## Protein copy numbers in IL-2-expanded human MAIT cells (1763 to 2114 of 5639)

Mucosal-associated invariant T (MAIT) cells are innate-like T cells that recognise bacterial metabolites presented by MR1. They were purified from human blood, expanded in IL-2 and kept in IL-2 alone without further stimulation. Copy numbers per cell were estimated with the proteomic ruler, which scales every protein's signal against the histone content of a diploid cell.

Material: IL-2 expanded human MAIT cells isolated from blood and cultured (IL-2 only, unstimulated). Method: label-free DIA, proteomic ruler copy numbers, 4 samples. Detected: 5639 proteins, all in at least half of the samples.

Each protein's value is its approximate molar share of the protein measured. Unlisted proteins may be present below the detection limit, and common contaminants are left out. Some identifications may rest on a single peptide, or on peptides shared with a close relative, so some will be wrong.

gene	description	abundance (ppm)
TM9SF3	Transmembrane 9 superfamily member 3	31
SSR3	Translocon-associated protein subunit gamma	31
PIK3CD	Phosphatidylinositol 4,5-bisphosphate 3-kinase catalytic subunit delta isoform	31
CYFIP1	Cytoplasmic FMR1-interacting protein 1	31
SF3B4	Splicing factor 3B subunit 4	31
LIMS1	LIM and senescent cell antigen-like-containing domain protein 1	31
TM9SF2	Transmembrane 9 superfamily member 2	30
VBP1	Prefoldin subunit 3	30
IDH3G	Isocitrate dehydrogenase [NAD] subunit gamma, mitochondrial	30
MRPS23	Small ribosomal subunit protein mS23	30
XPOT	Exportin-T	30
NDUFB5	NADH dehydrogenase [ubiquinone] 1 beta subcomplex subunit 5, mitochondrial	30
MZB1	Marginal zone B- and B1-cell-specific protein	30
DYNLRB1	Dynein light chain roadblock-type 1	30
SH3GLB1	Endophilin-B1	30
PLGRKT	Plasminogen receptor (KT)	30
MKI67	Proliferation marker protein Ki-67	30
FAHD2A	Oxaloacetate tautomerase FAHD2A, mitochondrial	30
GIT2	ARF GTPase-activating protein GIT2	30
CD47	Leukocyte surface antigen CD47	30
ACSS1	Acetyl-coenzyme A synthetase 2-like, mitochondrial	30
MRPS16	Small ribosomal subunit protein bS16m	30
FAS	Tumor necrosis factor receptor superfamily member 6	30
GNA13	Guanine nucleotide-binding protein subunit alpha-13	30
SDHC	Succinate dehydrogenase cytochrome b560 subunit, mitochondrial	30
MIX23	Protein MIX23	30
NOSIP	Nitric oxide synthase-interacting protein	30
HLA-DPB1	HLA class II histocompatibility antigen, DP beta 1 chain	30
TRAPPC6B	Trafficking protein particle complex subunit 6B	30
PIN4	Peptidyl-prolyl cis-trans isomerase NIMA-interacting 4	30
CDS2	Phosphatidate cytidylyltransferase 2	29
MRPS17	Small ribosomal subunit protein uS17m	29
ARHGEF7	Rho guanine nucleotide exchange factor 7	29
ILVBL	2-hydroxyacyl-CoA lyase 2	29
UBQLN1	Ubiquilin-1	29
MAP4K1	Mitogen-activated protein kinase kinase kinase kinase 1	29
BCL2	Apoptosis regulator Bcl-2	29
ECI2	Enoyl-CoA delta isomerase 2	29
ECHDC1	Ethylmalonyl-CoA decarboxylase	29
NOMO2	BOS complex subunit NOMO2	29
NAGA	Alpha-N-acetylgalactosaminidase	29
CD247	T-cell surface glycoprotein CD3 zeta chain	29
HCCS	Holocytochrome c-type synthase	29
FTH1	Ferritin heavy chain	29
PRMT5	Protein arginine N-methyltransferase 5	29
PRKAA1	5'-AMP-activated protein kinase catalytic subunit alpha-1	29
TMEM205	Transmembrane protein 205	29
PHF6	PHD finger protein 6	29
SEPHS1	Selenide, water dikinase 1	29
PURB	Transcriptional regulator protein Pur-beta	29
SUPT5H	Transcription elongation factor SPT5	29
EML2	Echinoderm microtubule-associated protein-like 2	29
DNMT1	DNA (cytosine-5)-methyltransferase 1	29
C11orf54	Ester hydrolase C11orf54	29
ARHGAP4	Rho GTPase-activating protein 4	29
ACSL5	Long-chain-fatty-acid--CoA ligase 5	29
SELENOF	Selenoprotein F	29
TRMT112	Multifunctional methyltransferase subunit TRM112-like protein	29
GCHFR	GTP cyclohydrolase 1 feedback regulatory protein	29
NAXE	NAD(P)H-hydrate epimerase	29
HMGCS1	Hydroxymethylglutaryl-CoA synthase, cytoplasmic	29
RTRAF	RNA transcription, translation and transport factor protein	29
GPS1	COP9 signalosome complex subunit 1	29
RPS6KA5	Ribosomal protein S6 kinase alpha-5	29
SUPV3L1	ATP-dependent RNA helicase SUPV3L1, mitochondrial	28
PDE12	2',5'-phosphodiesterase 12	28
TRMT10C	tRNA methyltransferase 10 homolog C	28
TRAF1	TNF receptor-associated factor 1	28
DBI	Acyl-CoA-binding protein	28
PPM1B	Protein phosphatase 1B	28
OGT	UDP-N-acetylglucosamine--peptide N-acetylglucosaminyltransferase 110 kDa subunit	28
RRM2	Ribonucleoside-diphosphate reductase subunit M2	28
CHLSN	Protein cholesin	28
EMC1	ER membrane protein complex subunit 1	28
SELENOH	Selenoprotein H	28
ARHGAP9	Rho GTPase-activating protein 9	28
HIBCH	3-hydroxyisobutyryl-CoA hydrolase, mitochondrial	28
IFT25	Intraflagellar transport protein 25 homolog	28
SNAP23	Synaptosomal-associated protein 23	28
TCERG1	Transcription elongation regulator 1	28
DHCR7	7-dehydrocholesterol reductase	28
GFM1	Elongation factor G, mitochondrial	28
RPIA	Ribose-5-phosphate isomerase	28
PREX1	Phosphatidylinositol 3,4,5-trisphosphate-dependent Rac exchanger 1 protein	28
COPS2	COP9 signalosome complex subunit 2	28
PNN	Pinin	28
MRPS7	Small ribosomal subunit protein uS7m	28
SERPINH1	Serpin H1	28
EEFSEC	Selenocysteine-specific elongation factor	28
ARRB1	Beta-arrestin-1	28
NXF1	Nuclear RNA export factor 1	28
MAP2K2	Dual specificity mitogen-activated protein kinase kinase 2	28
STK24	Serine/threonine-protein kinase 24	28
SPOCK2	Testican-2	28
G3BP2	Ras GTPase-activating protein-binding protein 2	28
DNPEP	Aspartyl aminopeptidase	28
NUBP1	Cytosolic Fe-S cluster assembly factor NUBP1	28
LSM12	Protein LSM12	28
CALM1/CALM2/CALM3	Calmodulin-1	28
PPP2R2A	Serine/threonine-protein phosphatase 2A 55 kDa regulatory subunit B alpha isoform	28
SNX9	Sorting nexin-9	28
NME3	Nucleoside diphosphate kinase 3	28
DRAP1	Dr1-associated corepressor	28
KPNA3	Importin subunit alpha-4	28
STK17B	Serine/threonine-protein kinase 17B	28
RFTN1	Raftlin	27
AFG3L2	Mitochondrial inner membrane m-AAA protease component AFG3L2	27
AP3B1	AP-3 complex subunit beta-1	27
TNPO3	Transportin-3	27
EED	Polycomb protein EED	27
CREB1	Cyclic AMP-responsive element-binding protein 1	27
YY1	Transcriptional repressor protein YY1	27
ITGB7	Integrin beta-7	27
LEMD2	LEM domain-containing protein 2	27
DDX42	ATP-dependent RNA helicase DDX42	27
MCCC2	Methylcrotonoyl-CoA carboxylase beta chain, mitochondrial	27
FLYWCH2	FLYWCH family member 2	27
NUDT1	Oxidized purine nucleoside triphosphate hydrolase	27
NUP85	Nuclear pore complex protein Nup85	27
DDAH2	Putative hydrolase DDAH2	27
CNPY3	Protein canopy homolog 3	27
UFL1	E3 UFM1-protein ligase 1	27
H3-3A	Histone H3.3	27
AP3M1	AP-3 complex subunit mu-1	27
IGF2R	Cation-independent mannose-6-phosphate receptor	27
MRPL40	Large ribosomal subunit protein mL40	27
GHITM	Growth hormone-inducible transmembrane protein	27
POR	NADPH--cytochrome P450 reductase	27
Q6ZSR9	Uncharacterized protein FLJ45252	27
ATP6V1H	V-type proton ATPase subunit H	27
DRG2	Developmentally-regulated GTP-binding protein 2	27
SCRN1	Secernin-1	27
DOCK10	Dedicator of cytokinesis protein 10	27
RPL7L1	Ribosomal protein uL30-like	27
NDUFV3	NADH dehydrogenase [ubiquinone] flavoprotein 3, mitochondrial	27
LACTB	Serine beta-lactamase-like protein LACTB, mitochondrial	27
VAMP8	Vesicle-associated membrane protein 8	27
BCCIP	BRCA2 and CDKN1A-interacting protein	27
PLRG1	Pleiotropic regulator 1	27
SGTA	Small glutamine-rich tetratricopeptide repeat-containing protein alpha	27
PYCR2	Pyrroline-5-carboxylate reductase 2	27
XPO7	Exportin-7	27
MRPS28	Small ribosomal subunit protein bS1m	27
GNS	N-acetylglucosamine-6-sulfatase	27
ADO	2-aminoethanethiol dioxygenase	26
NTPCR	Cancer-related nucleoside-triphosphatase	26
TPD52	Tumor protein D52	26
STRN	Striatin	26
TSG101	Tumor susceptibility gene 101 protein	26
RBM22	Pre-mRNA-splicing factor RBM22	26
DDX47	Probable ATP-dependent RNA helicase DDX47	26
MRPL53	Large ribosomal subunit protein mL53	26
ASCC1	Activating signal cointegrator 1 complex subunit 1	26
TRAPPC1	Trafficking protein particle complex subunit 1	26
CSTF1	Cleavage stimulation factor subunit 1	26
ALG5	Dolichyl-phosphate beta-glucosyltransferase	26
SIT1	Signaling threshold-regulating transmembrane adapter 1	26
SPTAN1	Spectrin alpha chain, non-erythrocytic 1	26
TRAPPC4	Trafficking protein particle complex subunit 4	26
DDX49	Probable ATP-dependent RNA helicase DDX49	26
RAD50	DNA repair protein RAD50	26
ENTPD1	Ectonucleoside triphosphate diphosphohydrolase 1	26
EHD4	EH domain-containing protein 4	26
RAB22A	Ras-related protein Rab-22A	26
ECSIT	Evolutionarily conserved signaling intermediate in Toll pathway, mitochondrial	26
IK	Protein Red	26
AP2S1	AP-2 complex subunit sigma	26
CLTA	Clathrin light chain A	26
AAAS	Aladin	26
NUP133	Nuclear pore complex protein Nup133	26
ACOX1	Peroxisomal acyl-coenzyme A oxidase 1	26
PAPSS1	Bifunctional 3'-phosphoadenosine 5'-phosphosulfate synthase 1	26
RBM25	RNA-binding protein 25	26
TTC1	Tetratricopeptide repeat protein 1	26
EPB41	Protein 4.1	26
ELMO2	Engulfment and cell motility protein 2	26
MAPKAPK2	MAP kinase-activated protein kinase 2	26
TRAM1	Translocating chain-associated membrane protein 1	26
PDK3	[Pyruvate dehydrogenase (acetyl-transferring)] kinase isozyme 3, mitochondrial	26
EXOSC2	Exosome complex component RRP4	26
ARAP1	Arf-GAP with Rho-GAP domain, ANK repeat and PH domain-containing protein 1	26
NEK9	Serine/threonine-protein kinase Nek9	26
POLD1	DNA polymerase delta catalytic subunit	25
SPTLC1	Serine palmitoyltransferase 1	25
OGFR	Opioid growth factor receptor	25
BRIX1	Ribosome biogenesis protein BRX1 homolog	25
DIS3	Exosome complex exonuclease RRP44	25
PRKRA	Interferon-inducible double-stranded RNA-dependent protein kinase activator A	25
CMTM3	CKLF-like MARVEL transmembrane domain-containing protein 3	25
NELFCD	Negative elongation factor C/D	25
NIPSNAP2	Protein NipSnap homolog 2	25
STXBP3	Syntaxin-binding protein 3	25
ACSL1	Long-chain-fatty-acid--CoA ligase 1	25
CCDC12	Coiled-coil domain-containing protein 12	25
MOB4	MOB-like protein phocein	25
ASF1B	Histone chaperone ASF1B	25
HPGD	15-hydroxyprostaglandin dehydrogenase [NAD(+)]	25
SIPA1	Signal-induced proliferation-associated protein 1	25
PLEKHA2	Pleckstrin homology domain-containing family A member 2	25
REL	Proto-oncogene c-Rel	25
MYO18A	Unconventional myosin-XVIIIa	25
ENOPH1	Enolase-phosphatase E1	25
MRPS22	Small ribosomal subunit protein mS22	25
CBR3	Carbonyl reductase [NADPH] 3	25
TCOF1	Treacle protein	25
SYNE3	Nesprin-3	25
MSMO1	Methylsterol monooxygenase 1	25
CBX1	Chromobox protein homolog 1	25
EIF2B4	Translation initiation factor eIF2B subunit delta	25
DCTD	Deoxycytidylate deaminase	25
USP24	Ubiquitin carboxyl-terminal hydrolase 24	25
TBK1	Serine/threonine-protein kinase TBK1	25
BCKDHA	2-oxoisovalerate dehydrogenase subunit alpha, mitochondrial	25
DYNC1I2	Cytoplasmic dynein 1 intermediate chain 2	25
NUP160	Nuclear pore complex protein Nup160	25
H2BC3	Histone H2B type 1-B	25
SMAP2	Stromal membrane-associated protein 2	24
PPP2R5D	Serine/threonine-protein phosphatase 2A 56 kDa regulatory subunit delta isoform	24
MRPS34	Small ribosomal subunit protein mS34	24
ATP6V1C1	V-type proton ATPase subunit C 1	24
NCAPD2	Condensin complex subunit 1	24
TMSB10	Thymosin beta-10	24
SRSF4	Serine/arginine-rich splicing factor 4	24
NUP98	Nuclear pore complex protein Nup98-Nup96	24
NUP43	Nucleoporin Nup43	24
MRPL43	Large ribosomal subunit protein mL43	24
SUMF2	Inactive C-alpha-formylglycine-generating enzyme 2	24
MRPL17	Large ribosomal subunit protein bL17m	24
NDUFS7	NADH dehydrogenase [ubiquinone] iron-sulfur protein 7, mitochondrial	24
MTCH1	Mitochondrial carrier homolog 1	24
SMARCE1	SWI/SNF-related matrix-associated actin-dependent regulator of chromatin subfamily E member 1	24
JAML	Junctional adhesion molecule-like	24
MRPL15	Large ribosomal subunit protein uL15m	24
HAGH	Hydroxyacylglutathione hydrolase, mitochondrial	24
EMB	Embigin	24
PARVG	Gamma-parvin	24
MRI1	Methylthioribose-1-phosphate isomerase	24
GPD2	Glycerol-3-phosphate dehydrogenase, mitochondrial	24
SEC63	Translocation protein SEC63 homolog	24
NIF3L1	NIF3-like protein 1	24
OGA	Protein O-GlcNAcase	24
PBXIP1	Pre-B-cell leukemia transcription factor-interacting protein 1	24
ARL6IP6	ADP-ribosylation factor-like protein 6-interacting protein 6	24
NUDT19	Acyl-coenzyme A diphosphatase NUDT19	24
CWF19L1	CWF19-like protein 1	24
NOLC1	Nucleolar and coiled-body phosphoprotein 1	24
STX4	Syntaxin-4	24
POLR2G	DNA-directed RNA polymerase II subunit RPB7	24
HINT2	Adenosine 5'-monophosphoramidase HINT2	24
CIAO1	Probable cytosolic iron-sulfur protein assembly protein CIAO1	24
PEF1	Peflin	24
SPTLC2	Serine palmitoyltransferase 2	24
PIK3R1	Phosphatidylinositol 3-kinase regulatory subunit alpha	24
RAB9A	Ras-related protein Rab-9A	24
UBA5	Ubiquitin-like modifier-activating enzyme 5	24
NELFE	Negative elongation factor E	24
OTULIN	Ubiquitin thioesterase otulin	24
WDR12	Ribosome biogenesis protein WDR12	24
PSD4	PH and SEC7 domain-containing protein 4	24
SH3GL1	Endophilin-A2	24
MRPL44	Large ribosomal subunit protein mL44	23
PPIE	Peptidyl-prolyl cis-trans isomerase E	23
BCLAF1	Bcl-2-associated transcription factor 1	23
SLC25A40	Mitochondrial glutathione transporter SLC25A40	23
PRPF38A	Pre-mRNA-splicing factor 38A	23
RAB4B	Ras-related protein Rab-4B	23
GPAT3	Glycerol-3-phosphate acyltransferase 3	23
GMIP	GEM-interacting protein	23
MICOS10	MICOS complex subunit MIC10	23
HIBADH	3-hydroxyisobutyrate dehydrogenase, mitochondrial	23
SIRPG	Signal-regulatory protein gamma	23
PLCG1	1-phosphatidylinositol 4,5-bisphosphate phosphodiesterase gamma-1	23
MRPL1	Large ribosomal subunit protein uL1m	23
CAPN7	Calpain-7	23
JAGN1	Protein jagunal homolog 1	23
EIF5B	Eukaryotic translation initiation factor 5B	23
TRAC/TRA	T cell receptor alpha chain constant	23
RABIF	Guanine nucleotide exchange factor MSS4	23
SMAD3	Mothers against decapentaplegic homolog 3	23
PITRM1	Presequence protease, mitochondrial	23
CORO1C	Coronin-1C	23
TRPV2	Transient receptor potential cation channel subfamily V member 2	23
KRR1	KRR1 small subunit processome component homolog	23
OPA3	Optic atrophy 3 protein	23
EEA1	Early endosome antigen 1	23
POLR2L	DNA-directed RNA polymerases I, II, and III subunit RPABC5	23
MRPL21	Large ribosomal subunit protein bL21m	23
CTNNBL1	Beta-catenin-like protein 1	23
MAP1S	Microtubule-associated protein 1S	23
MYO1E	Unconventional myosin-Ie	23
CTCF	Transcriptional repressor CTCF	23
NOP9	Nucleolar protein 9	22
BRI3BP	BRI3-binding protein	22
FHOD1	FH1/FH2 domain-containing protein 1	22
P4HA1	Prolyl 4-hydroxylase subunit alpha-1	22
OCC1	Overexpressed in colon carcinoma 1 protein	22
MTFP1	Mitochondrial fission process protein 1	22
PNO1	RNA-binding protein PNO1	22
NOC3L	Nucleolar complex protein 3 homolog	22
OAT	Ornithine aminotransferase, mitochondrial	22
NPM3	Nucleoplasmin-3	22
AAK1	AP2-associated protein kinase 1	22
TRAF3IP3	TRAF3-interacting JNK-activating modulator	22
SEC11C	Signal peptidase complex catalytic subunit SEC11C	22
ASMTL	Probable bifunctional dTTP/UTP pyrophosphatase/methyltransferase protein	22
UROD	Uroporphyrinogen decarboxylase	22
RCL1	RNA 3'-terminal phosphate cyclase-like protein	22
MRPL46	Large ribosomal subunit protein mL46	22
TMA16	Translation machinery-associated protein 16	22
AASDHPPT	L-aminoadipate-semialdehyde dehydrogenase-phosphopantetheinyl transferase	22
NFATC2	Nuclear factor of activated T-cells, cytoplasmic 2	22
FAHD1	Oxaloacetate tautomerase FAHD1, mitochondrial	22
FNTA	Protein farnesyltransferase/geranylgeranyltransferase type-1 subunit alpha	22
RNMT	mRNA cap guanine-N(7) methyltransferase	22
TIGAR	Fructose-2,6-bisphosphatase TIGAR	22
PSMB7	Proteasome subunit beta type-7	22
TMEM256	Transmembrane protein 256	22
PPP1R12A	Protein phosphatase 1 regulatory subunit 12A	22
TMEM161A	Transmembrane protein 161A	22
NDRG3	Protein NDRG3	22
ISOC1	Isochorismatase domain-containing protein 1	22
GATAD2B	Transcriptional repressor p66-beta	22
LPCAT1	Lysophosphatidylcholine acyltransferase 1	22
SLK	STE20-like serine/threonine-protein kinase	22
DYNLT3	Dynein light chain Tctex-type 3	22
PKN1	Serine/threonine-protein kinase N1	22
BAZ1B	Tyrosine-protein kinase BAZ1B	22
SIN3A	Paired amphipathic helix protein Sin3a	22
NAA15	N-alpha-acetyltransferase 15, NatA auxiliary subunit	22
BZW2	eIF5-mimic protein 1	22
AGA	N(4)-(beta-N-acetylglucosaminyl)-L-asparaginase	22
ZCCHC8	Zinc finger CCHC domain-containing protein 8	22
MYO1C	Unconventional myosin-Ic	22
TBL1X	F-box-like/WD repeat-containing protein TBL1X	22
NUP35	Nucleoporin NUP35	22
ABCF2	ATP-binding cassette sub-family F member 2	22
C11orf68	UPF0696 protein C11orf68	21
EIF4B	Eukaryotic translation initiation factor 4B	21
CD2BP2	CD2 antigen cytoplasmic tail-binding protein 2	21
SART1	U4/U6.U5 tri-snRNP-associated protein 1	21
RDH10	Retinol dehydrogenase 10	21
MCMBP	Mini-chromosome maintenance complex-binding protein	21
POLD2	DNA polymerase delta subunit 2	21
PAG1	Phosphoprotein associated with glycosphingolipid-enriched microdomains 1	21
PFAS	Phosphoribosylformylglycinamidine synthase	21
SRRM1	Serine/arginine repetitive matrix protein 1	21
CERS2	Ceramide synthase 2	21
PTDSS1	Phosphatidylserine synthase 1	21
NCDN	Neurochondrin	21
MAK16	Protein MAK16 homolog	21
POLDIP2	Polymerase delta-interacting protein 2	21
UBE2Z	Ubiquitin-conjugating enzyme E2 Z	21